MORC family CW-type zinc finger protein 4 (MORC4), Homo sapiens [Q8TE76]

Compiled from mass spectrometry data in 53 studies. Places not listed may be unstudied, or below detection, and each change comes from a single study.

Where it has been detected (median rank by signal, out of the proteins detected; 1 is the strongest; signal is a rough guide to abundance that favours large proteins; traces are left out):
- pelvis bone marrow | rank 800 of 5500 (1 study)
- vertebra | rank 980 of 5700 (1 study)
- pelvis | rank 1100 of 5400 (1 study)
- A549-ACE2 cells | rank 1200 of 5700 (1 study)
- prostate cancer cells | rank 800 of 2000 (1 study)
- skull | rank 1400 of 5100 (1 study)
- vertebra bone marrow | rank 1900 of 5400 (1 study)
- hCMEC/D3 cells | rank 1600 of 3200 (1 study)
- skull bone marrow | rank 1900 of 4300 (1 study)
- skeletal muscle fibers | rank 2000 of 3200 (1 study)
- Expi293F cells | rank 2300 of 3400 (1 study)
- HCT116 cells | rank 4400 of 9100 (2 studies, 1300 to 7500)
- SEM cells | rank 4300 of 8100 (1 study)
- LS180 cells | rank 5000 of 11000 (1 study)
- KM12 cells | rank 4200 of 6700 (1 study)
- MDA-MB-231 cells | rank 4700 of 7000 (3 studies, 2400 to 6400)
- A549 cells | rank 4900 of 7700 (6 studies, 4200 to 5500)
- LM2 cells | rank 4800 of 7100 (1 study)
- BT-20 cells | rank 5100 of 8100 (1 study)
- Flp-In T-REx 293 cells | rank 5200 of 8300 (1 study)
- renal proximal tubular epithelial cells | rank 5100 of 7500 (1 study)
- renal proximal tubular epithelial cells (Homo sapiens with BK polyomavirus) | rank 5200 of 7500 (1 study)
- SNU-C5 cells | rank 5400 of 8000 (1 study)
- SNU-C5 cells (Homo sapiens with Escherichia coli) | rank 5800 of 9100 (1 study)
- HEK293 cells | rank 5700 of 8800 (4 studies, 2000 to 6700)
- embryoid bodies | rank 6500 of 9500 (1 study)
- induced pluripotent stem cells | rank 6500 of 9600 (1 study)
- Huh7 cells | rank 7200 of 11000 (1 study)

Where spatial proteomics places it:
- nucleus | NCI-H1975 cells, NCI-H2009 cells, Flp-In 293 cells, HEK293 cells
- nucleosol | HCC827 cells, MCF7 cells

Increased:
- doxycycline-induced SPG7 E409Q vs uninduced (DMSO) [human HEK cells with inducible His-tagged SPG7]: 1.8-fold (n=5)
- MLN4924 (2 µM, 24 h) vs DMSO [human HEK293T cells]: 1.7-fold (n=3)
- NDUFAF4 knockout vs wild type [human HEK293T cells]: 1.7-fold (n=3)
- NDUFB3 knockout vs wild type [human HEK293T cells]: 1.9-fold (n=3)
- MG132 vs DMSO in complete medium [human HEK293T cells]: 2.4-fold (n=4)
- MG132 vs DMSO in cysteine-free medium [human HEK293T cells]: 2.7-fold (n=4)
- 8 uM Bortezomib (4 h) vs untreated, proliferative cells [human IMR90 lung fibroblasts]: 2.4-fold (n=4)
- 8 uM Bortezomib (4 h) vs untreated, senescent cells [human IMR90 lung fibroblasts]: 2.4-fold (n=4)
- day 17 of differentiation vs day 0 [human induced pluripotent stem cells differentiated into keratinocytes in culture]: quantified only in Day 17 (n=5)
- day 7 of neuronal differentiation vs undifferentiated iPSCs [human KOLF2.1J iPSCs differentiated into neurons in culture]: 2.5-fold (n=5)
- day 10 of neuronal differentiation vs undifferentiated iPSCs [human KOLF2.1J iPSCs differentiated into neurons in culture]: 3-fold (n=5)
- day 14 of neuronal differentiation vs undifferentiated iPSCs [human KOLF2.1J iPSCs differentiated into neurons in culture]: 2-fold (n=5)
- day 21 of neuronal differentiation vs undifferentiated iPSCs [human KOLF2.1J iPSCs differentiated into neurons in culture]: 3.4-fold (n=5)
- day 28 of neuronal differentiation vs undifferentiated iPSCs [human KOLF2.1J iPSCs differentiated into neurons in culture]: 2.9-fold (n=5)

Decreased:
- A. baumannii outer membrane vesicles (100 μg/ml, 3 h) vs PBS [human A549 lung epithelial cells]: 1.8-fold (n=5)
- influenza A virus infection (18 h) vs mock [human A549 cells]: 1.9-fold (n=3)
- SARS-CoV-2 infection (24 h) vs uninfected [human A549-ACE2 cells]: 1.9-fold (n=2)
- auxin-induced UPF1 depletion (24 h) vs DMSO [human HCT116 cells with auxin-inducible degron-tagged UPF1]: 1.8-fold (n=4)
- Torin2 (24 h) vs DMSO [human HMC3 microglial cells]: 2.7-fold (n=3)
- long-term estrogen-deprived (LTED) vs parental, both serum-starved and unstimulated [human MCF7 breast cancer cells]: 4.7-fold (n=3)
- tamoxifen-resistant (TAMR) vs parental, both serum-starved and unstimulated [human MCF7 breast cancer cells]: quantified only in parental 0 min (n=3)
- long-term estrogen-deprived (LTED) cells in their own estrogen-free medium vs parental cells in normal medium [human MCF7 breast cancer cells]: quantified only in parental (n=3)
- long-term estrogen deprivation vs parental regular medium [human MCF7 breast cancer cells]: 3.6-fold (n=3)
- acidic pH 6.4 vs pH 7.4, both in hypoxia [human SW1222 colorectal cancer cells]: 2.3-fold (n=3)

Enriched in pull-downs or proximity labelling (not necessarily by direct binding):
- GFP-NRBP1 pull-down vs wild-type cells (no GFP), untreated [anti-GFP pull-downs from human HEK293 cells]: 2.8-fold (n=5, technical repeats)
- GFP-NRBP1 pull-down vs wild-type cells (no GFP), both treated with 0.5 M sorbitol for 30 min [anti-GFP pull-downs from human HEK293 cells]: 3.3-fold (n=5, technical repeats)
- EGFP-MAST1 truncation mast27 pull-down vs EGFP alone [GFP-Trap pull-downs from human HEK293 cells overexpressing EGFP-tagged constructs]: 8.6-fold (n=3)
- EGFP-MAST1 truncation mast116 pull-down vs EGFP alone [GFP-Trap pull-downs from human HEK293 cells overexpressing EGFP-tagged constructs]: 11-fold (n=3)
- EGFP-MAST1 truncation mast168 pull-down vs EGFP alone [GFP-Trap pull-downs from human HEK293 cells overexpressing EGFP-tagged constructs]: 11-fold (n=3)
- HDAC1-BirA* pull-down vs BirA*-NLS [streptavidin pull-downs from human HEK293T cells transiently expressing BirA* fusion proteins]: 2.9-fold (n=3)
- BirA*-CoREST1 pull-down vs BirA*-NLS [streptavidin pull-downs from human HEK293T cells transiently expressing BirA* fusion proteins]: 2.4-fold (n=3)
- BirA*-PHF21A pull-down vs BirA*-NLS [streptavidin pull-downs from human HEK293T cells transiently expressing BirA* fusion proteins]: 3.5-fold (n=3)
- N-terminal BirA-PAX3-FOXO1 proximity labelling vs BirA alone [streptavidin pull-downs of biotinylated proteins from human HEK293T cells]: quantified only in N-BirA PAX3-FOXO1 (n=4)
- C-terminal BirA-PAX3-FOXO1 proximity labelling vs BirA alone [streptavidin pull-downs of biotinylated proteins from human HEK293T cells]: quantified only in C-BirA PAX3-FOXO1 (n=4)
- ubiquitin pull-down vs empty beads [Strep-Tactin pull-downs from human HEK293T cell lysate]: quantified only in ubiquitin (n=3)
- MAFG miniTurbo pull-down (DMSO) vs NLS-miniTurbo control [streptavidin pull-downs of biotinylated proteins from human HEK293T cells expressing miniTurbo fusions]: quantified only in MAFG DMSO (n=2)
- ZNF746 miniTurbo pull-down (DMSO) vs NLS-miniTurbo control [streptavidin pull-downs of biotinylated proteins from human HEK293T cells expressing miniTurbo fusions]: quantified only in ZNF746 DMSO (n=3)
- TurboID-TRIM52 pull-down vs TurboID-EGFP pull-down, both with epoxomicin [streptavidin pull-downs of biotinylated proteins from human RKO cells expressing TurboID-TRIM52 vs streptavidin pull-downs of biotinylated proteins from human RKO cells expressing TurboID-EGFP]: 2.6-fold (n=3)

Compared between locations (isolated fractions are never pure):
- nuclear fraction vs cytoplasmic fraction [Homo sapiens HEK293F cells]: quantified only in nucleus input (n=4)

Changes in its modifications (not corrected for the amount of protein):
- S538 phosphorylation (Q8TE76): 10% serum (10 min) vs untreated [human DLD-1 cells]: 12-fold lower (n=4)
- T621 phosphorylation (Q8TE76): 10% serum (10 min) vs untreated [human BT-474 cells]: 16-fold lower (n=4)
- Y527 phosphorylation (Q8TE76): 10% serum (10 min) vs untreated [human HaCaT cells]: 2.2-fold higher (n=4)